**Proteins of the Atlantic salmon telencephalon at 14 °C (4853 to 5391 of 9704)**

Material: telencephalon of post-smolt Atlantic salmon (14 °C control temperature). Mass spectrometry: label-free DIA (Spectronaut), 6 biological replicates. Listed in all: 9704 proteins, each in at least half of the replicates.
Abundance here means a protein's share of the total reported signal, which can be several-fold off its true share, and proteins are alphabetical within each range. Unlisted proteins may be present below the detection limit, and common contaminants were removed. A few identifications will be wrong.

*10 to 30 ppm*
gene,name
AAAD,Arylacetamide deacetylase
ABHD6,Abhydrolase domain-containing protein 6
ACCN2,Acid-sensing ion channel 1
adam11,Disintegrin and metalloproteinase domain-containing protein 11 isoform X1
adprh,ADP-ribosylarginine hydrolase
agmat,"Agmatinase, mitochondrial isoform X1"
ak4,"Adenylate kinase 4, mitochondrial"
akt2,non-specific serine/threonine protein kinase
appl1,DCC-interacting protein 13-alpha isoform X1
arfip2,Arfaptin-2 isoform X1
ARL2,ADP-ribosylation factor-like protein 2
AS3MT,Arsenite methyltransferase
bbs7,Bardet-Biedl syndrome 7 protein homolog
c2cd2l,C2 domain-containing protein 2-like isoform X1
CA123,CXXC motif containing zinc binding protein
CAN1,Calpain-1 catalytic subunit
casc4,Protein CASC4 isoform X1
cep170,Centrosomal protein of 170 kDa isoform X1
CETN1,Centrin-1
cfhr5,complement factor H-related protein 5
cfi,Complement factor I
cisd2a,CDGSH iron-sulfur domain-containing protein 2A
CJ033,Probable oxidoreductase C10orf33
cog3,Conserved oligomeric Golgi complex subunit 3
COMD3,COMM domain-containing protein 3
coq4,"Ubiquinone biosynthesis protein COQ4 homolog, mitochondrial"
creb1,Cyclic AMP-responsive element-binding protein 1 isoform X1
CRIP1,Cysteine-rich protein 1
ctsw,Cathepsin W isoform X2
CYB5,Cytochrome b5
DAP1,Death-associated protein 1
ddhd2,Phospholipase DDHD2 isoform X1
dguok,"Deoxyguanosine kinase, mitochondrial isoform X1"
dhcr24,Delta(24)-sterol reductase
dhx30,RNA helicase
DKC1,Dyskerin
DUS23,Dual specificity protein phosphatase 23
eppk1,epiplakin
eps8l2,Epidermal growth factor receptor kinase substrate 8-like protein 2
ext2,Exostosin-2 isoform X1
F1142,FAM114A2
F13A,Coagulation factor XIII A chain
FA82B,Regulator of microtubule dynamics protein 1
fech,Ferrochelatase
frmd4b,FERM domain-containing protein 4B isoform X1
fundc2,FUN14 domain-containing protein 2
GBRAP,Gamma-aminobutyric acid receptor-associated protein
glb1,Beta-galactosidase
gp177,Integral membrane protein GPR177 isoform X1
gpaa1,Glycosylphosphatidylinositol anchor attachment 1 protein
grwd1,Glutamate-rich WD repeat-containing protein 1
HCE1,Metalloendopeptidase
hgd,"Homogentisate 1,2-dioxygenase"
hmg20a,High mobility group protein 20A isoform X1
HNRDL,Heterogeneous nuclear ribonucleoprotein D-like
hoga1,"4-hydroxy-2-oxoglutarate aldolase, mitochondrial"
hpca,Neuron-specific calcium-binding protein hippocalcin
hs1bp3,HCLS1-binding protein 3
iba57,"Transferase CAF17, mitochondrial"
ica69,Islet cell autoantigen 1 isoform X2
IMP3,U3 small nucleolar ribonucleoprotein protein IMP3
kif1b,Kinesin-like protein KIF1B isoform X1
klhl29,Kelch-like protein 29 isoform X1
kpna4,Importin subunit alpha
l2hgdh,"L-2-hydroxyglutarate dehydrogenase, mitochondrial"
lama2,Laminin subunit alpha-2
lcp1,Plastin-2
LOC100194655,ADP/ATP translocase
LOC100286425,5-phosphohydroxy-L-lysine phospho-lyase
LOC100380669,Myosin-9 isoform X1
LOC100380868,RNA uridylyltransferase
LOC106560362,Stress-activated protein kinase JNK
LOC106560576,Nuclear receptor subfamily 2 group F member 6-like isoform X1
LOC106560815,C-factor-like isoform X1
LOC106560827,Ran-binding protein 10-like isoform X1
LOC106560977,DCC-interacting protein 13-beta-like
LOC106560984,SRSF protein kinase 2-like isoform X2
LOC106560994,Protein MON2 homolog
LOC106561104,Contactin-associated protein-like 4
LOC106561286,non-specific serine/threonine protein kinase
LOC106561308,CD44 antigen
LOC106561371,Bcl-2-like protein 13
LOC106561737,Reelin
LOC106562100,Ubiquitin carboxyl-terminal hydrolase 47
LOC106562105,Eukaryotic translation initiation factor 4 gamma 2-like
LOC106562143,Lysyl oxidase homolog
LOC106562232,Mucin-2-like isoform X1
LOC106562409,Sorting nexin-1-like isoform X1
LOC106562435,Unconventional myosin-Va-like
LOC106562668,Very-long-chain (3R)-3-hydroxyacyl-CoA dehydratase
LOC106562994,seizure 6-like protein
LOC106563168,Crk-like protein
LOC106563227,WD repeat-containing protein 5
LOC106563232,Erythrocyte band 7 integral membrane protein-like
LOC106563266,BMP/retinoic acid-inducible neural-specific protein 1
LOC106563294,ADP-ribosylation factor-like protein 3 isoform X1
LOC106563427,Disks large homolog 4-like isoform X1
LOC106563451,Signal-induced proliferation-associated protein 1-like isoform X1
LOC106563617,UDP-glucose 6-dehydrogenase
LOC106563684,Ras-related protein Rab-39B-like
LOC106563687,Sorting nexin-12-like isoform X1
LOC106563698,Complement C2
LOC106563834,Protein furry homolog
LOC106564209,Dynamin-1-like
LOC106564536,RNA-binding protein Luc7-like 2
LOC106564838,Inositol polyphosphate 5-phosphatase K-like
LOC106565016,RNA-binding protein 39-like isoform X1
LOC106565114,Transmembrane protein 263-like
LOC106565215,phosphatidate phosphatase
LOC106565248,Copine-9-like isoform X1
LOC106565365,Unconventional myosin-VI
LOC106565427,Syntaxin-16-like isoform X1
LOC106565464,"RNA-binding motif, single-stranded-interacting protein 2-like isoform X1"
LOC106565565,Collagen alpha-1(VII) chain-like isoform X1
LOC106565588,Exportin-2
LOC106566109,Tubulin beta chain
LOC106566211,Mesencephalic astrocyte-derived neurotrophic factor-like
LOC106566236,Transporter
LOC106566248,Mimecan-like
LOC106566308,Transcription elongation factor
LOC106566343,Host cell factor 1-like isoform X1
LOC106566673,Dystroglycan 1
LOC106566770,Hexosyltransferase
LOC106566799,propionate--CoA ligase
LOC106567001,Sodium channel protein
LOC106567080,Tetraspanin-31-like
LOC106567139,Ceramide-1-phosphate transfer protein-like
LOC106567294,diphosphoinositol-polyphosphate diphosphatase
LOC106567449,Cytoplasmic polyadenylation element-binding protein 4-like isoform X1
LOC106567489,BTB/POZ domain-containing protein KCTD16-like
LOC106567700,Phosphatidylinositol 3-kinase regulatory subunit alpha
LOC106567941,Uncharacterized protein isoform X1
LOC106568134,Dematin-like isoform X1
LOC106568174,Amino acid transporter
LOC106568269,1-phosphatidylinositol 4-kinase
LOC106568312,Membrane-associated phosphatidylinositol transfer protein 2-like
LOC106568336,Soluble lamin-associated protein of 75 kDa-like isoform X1
LOC106568342,Solute carrier family 25 member 46-like
LOC106568842,Neuropilin-1a-like
LOC106568933,choline-phosphate cytidylyltransferase
LOC106569188,3-dehydrosphinganine reductase
LOC106569212,Cytochrome c oxidase assembly factor 1 homolog
LOC106569519,Endophilin-A2-like isoform X1
LOC106569697,Uridylate-specific endoribonuclease
LOC106569771,Lamin-A-like
LOC106569886,Chromatin target of PRMT1 protein-like
LOC106569889,Biogenesis of lysosome-related organelles complex 1 subunit 7
LOC106570001,Voltage-dependent calcium channel gamma-4 subunit-like
LOC106570187,Splicing factor 3B subunit 4-like
LOC106570403,60S acidic ribosomal protein P1
LOC106570440,Engulfment and cell motility protein 1-like isoform X1
LOC106570679,Uncharacterized protein LOC106570679 isoform X1
LOC106570788,Serine/threonine-protein kinase 3
LOC106570844,Aminopeptidase
LOC106571168,"Reticulon-4-interacting protein 1 homolog, mitochondrial-like"
LOC106571178,Apolipoprotein B-100-like
LOC106571269,Collagen alpha-1(XII) chain-like isoform X1
LOC106571410,RalBP1-associated Eps domain-containing protein 1-like isoform X1
LOC106571457,CD2-associated protein-like isoform X1
LOC106571483,"28S ribosomal protein S18a, mitochondrial-like"
LOC106571612,"Glutaredoxin-related protein 5, mitochondrial-like"
LOC106571656,Peptidyl-glycine alpha-amidating monooxygenase B-like
LOC106571850,Dedicator of cytokinesis protein 3-like
LOC106571901,Nuclear pore membrane glycoprotein 210-like
LOC106572023,von Willebrand factor A domain-containing protein 1-like
LOC106572045,Properdin-like
LOC106572173,Serine/threonine-protein kinase 38-like isoform X1
LOC106572314,Calcium/calmodulin-dependent protein kinase type 1B-like isoform X1
LOC106572434,IQ motif and SEC7 domain-containing protein 2-like
LOC106572479,Tyrosine-protein phosphatase non-receptor type
LOC106572986,Secretagogin
LOC106572991,"selenide, water dikinase"
LOC106573174,F-actin monooxygenase
LOC106573185,"FYVE, RhoGEF and PH domain-containing protein 4-like isoform X1"
LOC106573431,WAS protein family homolog 1-like
LOC106573459,FERM domain-containing protein 4A-like isoform X1
LOC106573645,Anoctamin
LOC106573817,UV excision repair protein RAD23
LOC106573823,Caytaxin-like isoform X1
LOC106573934,Small glutamine-rich tetratricopeptide repeat (TPR)-containing
LOC106573964,Glutamate receptor
LOC106574428,Uncharacterized protein isoform X1
LOC106574436,Oxysterol-binding protein
LOC106574531,Unconventional myosin-X-like
LOC106574742,Ubiquitin-protein ligase E3A
LOC106574758,Kinesin heavy chain isoform 5C-like
LOC106574807,MOB-like protein phocein
LOC106575044,Nucleolar protein 58-like
LOC106575118,Myosin-11-like
LOC106575191,Ras-related protein ralB-B-like isoform X1
LOC106575263,Inactive dipeptidyl peptidase 10-like isoform X1
LOC106575386,SH2 domain-containing adapter protein F-like isoform X1
LOC106575548,Prostaglandin F2 receptor negative regulator-like
LOC106575602,Gap junction protein
LOC106575945,Tudor domain-containing protein 3
LOC106575984,Proton myo-inositol cotransporter-like
LOC106575986,Kinesin-like protein KIF21A isoform X1
LOC106576053,Aldose reductase-like isoform X1
LOC106576190,Splicing factor 45
LOC106576236,Myotubularin-related protein 5-like isoform X1
LOC106576676,Beta-2-microglobulin
LOC106576824,SEC23-interacting protein-like isoform X1
LOC106576939,Synaptic vesicular amine transporter-like isoform X1
LOC106577155,non-specific serine/threonine protein kinase
LOC106577270,Prostaglandin reductase 1
LOC106577399,Hormone-sensitive lipase-like isoform X1
LOC106577405,Ryanodine receptor 2-like
LOC106577482,Protocadherin-7-like isoform X1
LOC106577504,Cardiomyopathy-associated protein 5-like isoform X1
LOC106577539,Neurexin-2-like isoform X2
LOC106577647,DnaJ homolog subfamily C member 3-like
LOC106577853,Rho guanine nucleotide exchange factor 11-like isoform X1
LOC106577857,RNA-binding protein 4-like isoform X1
LOC106577895,Neurosecretory protein VGF-like
LOC106578022,ATP-sensitive inward rectifier potassium channel 10-like
LOC106578137,4F2 cell-surface antigen heavy chain-like isoform X1
LOC106578278,RNA-binding protein Luc7-like 1
LOC106578455,dual-specificity kinase
LOC106578582,LYR motif-containing protein 4B
LOC106578586,Cytochrome b5-like
LOC106578675,SWI/SNF-related matrix-associated actin-dependent regulator of chromatin subfamily D member 3 isoform X1
LOC106578982,Retinol-binding protein 4-B
LOC106578992,procollagen-proline 4-dioxygenase
LOC106579067,Sulfotransferase
LOC106579107,Phosphoinositide phospholipase C
LOC106579408,Integrin alpha-X-like
LOC106579490,Disco-interacting protein 2 homolog C-like
LOC106579644,Serine/threonine-protein phosphatase 4 regulatory subunit 1-like isoform X1
LOC106579666,Uncharacterized protein LOC106579666
LOC106579925,Cationic amino acid transporter 4-like
LOC106580017,Mitochondrial-processing peptidase subunit alpha-like
LOC106580096,Small G protein signaling modulator 1-like isoform X1
LOC106580130,Formin-binding protein 1-like isoform X1
LOC106580325,Interleukin enhancer-binding factor 2 homolog
LOC106580344,U4/U6.U5 tri-snRNP-associated protein 2-like
LOC106580376,Phosphatidylinositol transfer protein beta isoform isoform X1
LOC106580415,Synaptic vesicle glycoprotein 2C-like isoform X1
LOC106580495,hexokinase
LOC106580530,non-specific serine/threonine protein kinase
LOC106580819,Beta-secretase 1
LOC106580858,WD repeat-containing protein 20-like isoform X1
LOC106580880,B-cell CLL/lymphoma 7 protein family member B-B-like isoform X1
LOC106580921,Alpha-2-macroglobulin-like
LOC106581123,SH3 domain-binding glutamic acid-rich protein-like isoform X1
LOC106581192,Calfacilitin-like
LOC106581278,Serpin H1-like
LOC106581335,Integrin-linked protein kinase
LOC106581356,Calcium-binding protein 39
LOC106581605,Nectin-1-like
LOC106581848,Uncharacterized protein zgc:136439
LOC106582009,Raftlin-like isoform X1
LOC106582020,Abscission/NoCut checkpoint regulator-like isoform X1
LOC106582109,Protein dopey-2-like
LOC106582181,Translationally-controlled tumor protein homolog isoform X2
LOC106582320,Gamma-aminobutyric acid type B receptor subunit 1-like isoform X1
LOC106582367,DnaJ homolog subfamily B member 11-like
LOC106582386,N-myc-interactor-like
LOC106582883,Bcl-2-like protein 1
LOC106583189,ER membrane protein complex subunit 3
LOC106583287,"Arf-GAP with GTPase, ANK repeat and PH domain-containing protein 1-like isoform X1"
LOC106583399,Endophilin-A3-like isoform X1
LOC106583505,Contactin-2-like
LOC106583680,Solute carrier family 12 member 5-like
LOC106583682,Solute carrier family 12 member 5-like isoform X1
LOC106583752,ER membrane protein complex subunit 2
LOC106583918,Ras-related protein R-Ras-like
LOC106583956,Gamma-glutamyltransferase YwrD
LOC106584137,Plasminogen activator inhibitor 1 RNA-binding protein-like isoform X1
LOC106584155,Volume-regulated anion channel subunit LRRC8D-like isoform X1
LOC106584349,Glypican-1-like
LOC106584398,Secretory carrier-associated membrane protein
LOC106584429,E3 SUMO-protein ligase PIAS4-like
LOC106584474,Plexin-B2-like
LOC106584716,Ubiquitin-conjugating enzyme E2 Q2-like isoform X1
LOC106584787,Protein phosphatase 1 regulatory subunit 12A-like isoform X1
LOC106584988,Squamous cell carcinoma antigen recognized by T-cells 3-like isoform X1
LOC106585016,Leucyl-cystinyl aminopeptidase-like
LOC106585041,Ras GTPase-activating-like protein IQGAP1 isoform X1
LOC106585218,Calmodulin-regulated spectrin-associated protein 1-B-like isoform X1
LOC106585492,RNA-binding protein Musashi homolog 1 isoform X1
LOC106586020,Fas apoptotic inhibitory molecule 1-like
LOC106586106,ERO1-like protein beta isoform X1
LOC106586162,Formin-like protein 2 isoform X1
LOC106586238,Obg-like ATPase 1
LOC106586438,"Trans-1,2-dihydrobenzene-1,2-diol dehydrogenase-like"
LOC106586488,"GDP-Man:Man(3)GlcNAc(2)-PP-Dol alpha-1,2-mannosyltransferase"
LOC106586742,Cytochrome c oxidase assembly factor 5
LOC106586794,RNA helicase
LOC106586919,Myc box-dependent-interacting protein 1-like
LOC106586955,Protein FAM126B-like
LOC106586971,Bromodomain-containing protein 3-like isoform X1
LOC106587111,Growth factor receptor-bound protein 2-like
LOC106587180,Cytochrome b5-like
LOC106587215,"Trans-1,2-dihydrobenzene-1,2-diol dehydrogenase-like"
LOC106587329,Ubiquitin carboxyl-terminal hydrolase
LOC106587509,sn-1-specific diacylglycerol lipase
LOC106587683,"39S ribosomal protein L45, mitochondrial-like"
LOC106587952,Proteasome subunit beta
LOC106588119,Transmembrane emp24 domain-containing protein 3-like
LOC106588322,Guanylate cyclase
LOC106588341,Ubiquitin carboxyl-terminal hydrolase
LOC106588410,Uncharacterized protein
LOC106588509,Double-strand-break repair protein rad21 homolog
LOC106588576,Septin
LOC106588592,Cleavage and polyadenylation specificity factor subunit 1-like
LOC106588754,Cartilage-associated protein-like
LOC106588886,Ras-related protein Rab-5A
LOC106589075,Importin subunit alpha
LOC106589082,"KH domain-containing, RNA-binding, signal transduction-associated protein 1-like"
LOC106589384,Pantothenate kinase 3-like isoform X1
LOC106589390,"Phosphatidylinositol 3,4,5-trisphosphate 3-phosphatase and dual-specificity protein phosphatase PTEN"
LOC106589397,cGMP-dependent protein kinase
LOC106589439,Tubulin-specific chaperone C-like
LOC106589909,Ribosome-binding protein 1-like isoform X1
LOC106590118,Ubiquitin-like modifier-activating enzyme 5
LOC106590152,Regulator of G-protein signaling 20-like
LOC106590365,Xaa-Pro aminopeptidase 1-like
LOC106590432,5'-AMP-activated protein kinase subunit gamma-2-like isoform X1
LOC106590502,MAP7 domain-containing protein 2-like
LOC106590570,"DnaJ homolog subfamily A member 3, mitochondrial-like isoform X1"
LOC106590647,ATP-binding cassette sub-family D member 3
LOC106590999,Oxysterol-binding protein
LOC106591638,Mitochondrial import receptor subunit TOM70-like
LOC106591760,Protrudin
LOC106591868,Probable N-acetyltransferase camello
LOC106592272,Ryanodine receptor 2-like
LOC106592370,Polypyrimidine tract-binding protein 3-like
LOC106592729,GPI transamidase component PIG-S-like
LOC106592741,Transmembrane 9 superfamily member
LOC106592875,Coronin-7-like
LOC106592890,Phospholysine phosphohistidine inorganic pyrophosphate phosphatase-like
LOC106593268,Protein flightless-1 homolog
LOC106593274,Dynamin-2-like
LOC106593344,Microtubule-associated tumor suppressor candidate 2-like
LOC106593400,Ryanodine receptor 2-like
LOC106593517,Cytosolic Fe-S cluster assembly factor LOC106593517
LOC106593546,Periphilin-1-like
LOC106593747,Protein kinase C alpha type-like
LOC106593883,Extracellular matrix protein 1-like
LOC106593938,Glycine-rich cell wall structural protein 1.0-like isoform X1
LOC106594142,Regulator of G-protein signaling 12-like
LOC106594148,non-specific serine/threonine protein kinase
LOC106594223,Exportin-1-like
LOC106594414,Calcium-binding mitochondrial carrier protein SCaMC-1-B-like
LOC106594631,Exportin-T
LOC106594733,Protein kinase C gamma type-like
LOC106595143,UTP--glucose-1-phosphate uridylyltransferase
LOC106595827,Elongation factor 2-like
LOC106596168,Ras-related protein Rab-11A-like
LOC106596360,Transcription factor BTF3
LOC106596382,ubiquitinyl hydrolase 1
LOC106596399,Protocadherin gamma-C5-like
LOC106597167,Transferrin receptor protein 1
LOC106597507,UDP-glucose 6-dehydrogenase-like isoform X1
LOC106598877,Kinesin-like protein KIF1A isoform X1
LOC106598984,Dipeptidyl peptidase 9-like isoform X1
LOC106599100,Nucleoprotein TPR
LOC106599145,Uncharacterized protein isoform X1
LOC106599210,Proenkephalin-A-like
LOC106599284,Collagen alpha-1(XVIII) chain-like isoform X1
LOC106599290,Regulator of G-protein signaling 12-like
LOC106599449,ubiquitinyl hydrolase 1
LOC106600236,Cadherin-24 isoform X1
LOC106600432,Rho-associated protein kinase
LOC106600438,Cyclin-dependent kinase-like 5 isoform X1
LOC106600539,Gamma-aminobutyric acid receptor subunit beta-1-like isoform X1
LOC106600641,Sidoreflexin
LOC106600844,Coatomer subunit zeta
LOC106600890,Cathepsin D
LOC106601014,5'-nucleotidase
LOC106601192,Nuclear factor 1
LOC106601504,Dual specificity mitogen-activated protein kinase kinase 4-like isoform X1
LOC106601508,SH3 and multiple ankyrin repeat domains protein 1-like
LOC106602108,Latrophilin-3-like
LOC106602198,Tumor suppressor candidate 3
LOC106602333,Hemogen-like
LOC106602437,Oocyte zinc finger protein XlCOF29-like
LOC106602658,Tyrosine-protein phosphatase non-receptor type 9-like
LOC106602942,Rab proteins geranylgeranyltransferase component A 2-like isoform X1
LOC106602980,Complement C2
LOC106603263,Roundabout homolog 2-like isoform X1
LOC106603285,non-specific serine/threonine protein kinase
LOC106603525,Coxsackievirus and adenovirus receptor homolog
LOC106603561,Non-histone chromosomal protein HMG-14-like
LOC106603637,otoferlin-like
LOC106603664,Dystrobrevin
LOC106603687,Heparin cofactor 2-like
LOC106603813,CDKN2AIP N-terminal-like protein
LOC106604087,Plastin-3-like
LOC106604114,Netrin receptor UNC5A-like isoform X1
LOC106604683,Uncharacterized protein si:ch211-175m2.5
LOC106604847,Insulin-degrading enzyme-like isoform X2
LOC106604877,Protocadherin beta-16-like
LOC106604909,glutamine--fructose-6-phosphate transaminase (isomerizing)
LOC106605594,Zinc finger protein 628-like
LOC106606230,Rho GDP-dissociation inhibitor 2-like
LOC106607273,SH3 and cysteine-rich domain-containing protein 2-like
LOC106607276,Synaptonemal complex protein SC65-like
LOC106607321,SRC kinase signaling inhibitor 1-like isoform X1
LOC106607427,Procollagen galactosyltransferase 1-like
LOC106607723,E3 UFM1-protein ligase 1
LOC106607856,aminoacyl-tRNA hydrolase
LOC106608054,Trichohyalin-like
LOC106608148,Disks large-associated protein 2-like isoform X1
LOC106608218,RNA-binding protein 25-like
LOC106608231,polynucleotide adenylyltransferase
LOC106608247,non-specific serine/threonine protein kinase
LOC106608586,Metastasis-associated protein MTA2-like isoform X1
LOC106608718,Neuroligin-2-like isoform X1
LOC106608850,Apoptotic chromatin condensation inducer in the nucleus-like isoform X1
LOC106608870,UPF0687 protein C20orf27 homolog
LOC106608937,Chromatin complexes subunit BAP18-like isoform X1
LOC106609299,Filamin-C-like isoform X1
LOC106609306,Lipase maturation factor
LOC106609325,10-formyltetrahydrofolate dehydrogenase
LOC106609339,Zinc finger CCCH domain-containing protein 7B-like
LOC106609358,Cold shock domain-containing protein C2-like
LOC106609365,Serine/threonine-protein phosphatase 6 regulatory subunit 2-like isoform X1
LOC106609498,Pleiotrophin-like
LOC106609962,Plasma protease C1 inhibitor-like
LOC106610364,Uncharacterized protein LOC106610364
LOC106610487,Protein TANC2-like isoform X1
LOC106611219,Endoplasmic reticulum lectin
LOC106611308,Sorting nexin-9-like
LOC106611322,Required for meiotic nuclear division protein 1 homolog
LOC106611481,E3 ubiquitin-protein ligase TRIM9-like
LOC106611620,Nucleophosmin
LOC106611642,ATP-binding cassette sub-family A member 1-like
LOC106611680,"NADH dehydrogenase [ubiquinone] iron-sulfur protein 8, mitochondrial"
LOC106611843,Protocadherin alpha-C2-like
LOC106611851,Protocadherin gamma-C5-like isoform X1
LOC106612067,MORC family CW-type zinc finger protein 3-like isoform X1
LOC106612133,Heterogeneous nuclear ribonucleoprotein H-like isoform X1
LOC106612374,Ras-related protein Rab-4
LOC106612413,Sodium/potassium-transporting ATPase subunit beta
LOC106612623,AarF domain-containing protein kinase 4-like
LOC106612881,non-specific serine/threonine protein kinase
LOC106613116,Cell division cycle and apoptosis regulator protein 1-like isoform X1
LOC106613240,Rho guanine nucleotide exchange factor 17-like isoform X1
LOC106613245,neuroserpin-like
LOC106613295,Annexin
LOC106613368,Alpha-soluble NSF attachment protein
LOC106613573,Calcium/calmodulin-dependent protein kinase type IV-like
LOC106613619,WD repeat-containing protein 18
LOC106613712,Fibrillin-2-like
LOC106613829,Vesicle-trafficking protein SEC22b-B isoform X1
LOC106613902,Calreticulin
lpgat1,Acyl-CoA:lysophosphatidylglycerol acyltransferase 1
mfap1,Microfibrillar-associated protein 1
mlf2,Myeloid leukemia factor 2 isoform X1
mrps26,"28S ribosomal protein S26, mitochondrial"
mrps27,"28S ribosomal protein S27, mitochondrial"
mthfd1l,formate--tetrahydrofolate ligase
mthfs,5-formyltetrahydrofolate cyclo-ligase
MYL6B,Myosin light polypeptide 6B
naa35,"N-alpha-acetyltransferase 35, NatC auxiliary subunit"
nckipsd,NCK-interacting protein with SH3 domain isoform X1
ndufaf5,NADH dehydrogenase [ubiquinone] 1 alpha subcomplex assembly factor 5
ndufv3,"NADH dehydrogenase [ubiquinone] flavoprotein 3, mitochondrial"
nedd8,Ubiquitin-like protein NEDD8
nenf,Neudesin isoform X1
nlgn1,Neuroligin-1 isoform X1
NO29,Nucleoplasmin-like protein NO29
NPY,Neuropeptide Y
NR2CA,Nuclear receptor 2C2-associated protein
nrsn1,Neurensin-1
OM34,Mitochondrial import receptor subunit TOM34
pacs2,Phosphofurin acidic cluster sorting protein 2 isoform X1
PCBP2,Poly(RC)-binding protein 2
pcdh9,Protocadherin-9
PCY2,ethanolamine-phosphate cytidylyltransferase
PEF1,Peflin
pgap1,GPI inositol-deacylase
poglut1,Protein O-glucosyltransferase 1
ppp1r11,E3 ubiquitin-protein ligase PPP1R11
ppp6r2,Serine/threonine-protein phosphatase 6 regulatory subunit 2 isoform X1
PSD10,26S proteasome non-ATPase regulatory subunit 10
PSD7,26S proteasome non-ATPase regulatory subunit 7
ptprz1,protein-tyrosine-phosphatase
purg,Purine-rich element-binding protein gamma
qtrt1,Queuine tRNA-ribosyltransferase catalytic subunit 1
r3hdm2,R3H domain-containing protein 2 isoform X1
rab12,Ras-related protein Rab-12
RAD21,Double-strand-break repair protein rad21 homolog
ralgps1,Ras-specific guanine nucleotide-releasing factor RalGPS1 isoform X1
rapgef2,Rap guanine nucleotide exchange factor 2 isoform X1
rbm25,RNA-binding protein 25 isoform X1
RBX2,RING-box protein 2
rig-I,RNA helicase
RM27,"39S ribosomal protein L27, mitochondrial-like"
RM41,"39S ribosomal protein L41, mitochondrial"
rpa2,Replication protein A 32 kDa subunit
RPAB3,"DNA-directed RNA polymerases I, II, and III subunit RPABC3"
RPAB5,"DNA-directed RNA polymerases I, II, and III subunit RPABC5"
ryr1,Ryanodine receptor 1 isoform X1
S10A5,Protein S100-A5-like
SAE1,SUMO-activating enzyme subunit 1
SAMC,S-adenosylmethionine mitochondrial carrier protein
scyl2,SCY1-like protein 2 isoform X1
sdk2,Protein sidekick-2 isoform X1
sec16a,Protein transport protein sec16
sepsecs,O-phosphoseryl-tRNA(Sec) selenium transferase
serb,phosphoserine phosphatase
SERPH,Serpin H1
SFXN2,Sidoreflexin
slc25a15,Mitochondrial ornithine transporter 1
smpd2,sphingomyelin phosphodiesterase
snx5,Sorting nexin
SODE,Superoxide dismutase
spata5,vesicle-fusing ATPase
spg21,Maspardin
SPRC,SPARC
SRP19,Signal recognition particle 19 kDa protein
SRP54,Signal recognition particle 54 kDa protein
ST1S3,Sulfotransferase
suox,sulfite oxidase
sympk,Symplekin
syngr3,Synaptogyrin
TBK1,Serine/threonine-protein kinase TBK1
tdrkh,Tudor and KH domain-containing protein isoform X1
tina1,Gamma-glutamylaminecyclotransferase
tldc1,TLD domain-containing protein 1
tmed8,Protein TMED8
TMM43,Transmembrane protein 43
TPC6B,Trafficking protein particle complex subunit 6B
TPPC5,Trafficking protein particle complex subunit 5
TXD12,Thioredoxin domain-containing protein 12
txnrd2,thioredoxin-disulfide reductase
UB2R1,Ubiquitin-conjugating enzyme E2 R1
UBE2H,Ubiquitin-conjugating enzyme E2 H
ucn,Urocortin
VPS28,Vacuolar protein sorting-associated protein 28 homolog
VRK1,Serine/threonine-protein kinase VRK1
WBP2,WW domain-binding protein 2
wbscr16,Williams-Beuren syndrome chromosomal region 16 protein isoform X1
wdr48,WD repeat-containing protein 48
wdr55,WD repeat-containing protein 55 isoform X1
YH09,YHR209W
ylpm1,YLP motif-containing protein 1